Putative phosphopantothenoylcysteine decarboxylase (C4B63_18g29), Trypanosoma cruzi

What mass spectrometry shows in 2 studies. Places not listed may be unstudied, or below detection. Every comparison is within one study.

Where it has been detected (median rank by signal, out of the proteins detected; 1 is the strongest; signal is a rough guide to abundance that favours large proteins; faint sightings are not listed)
- cultured cells (Trypanosoma cruzi with Rattus norvegicus) | rank 580 of 3100 (1 study)
- cultured cells | rank 1200 of 3200 (1 study)
- trypomastigotes | rank 1400 of 2300 (1 study)

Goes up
- Trypanosoma cruzi Sylvio X10 amastigotes purified from infected H9-C2 cardiomyocyte cultures vs Trypanosoma cruzi Sylvio X10 epimastigotes from axenic culture; amastigotes vs epimastigotes: 2.4× (n=4)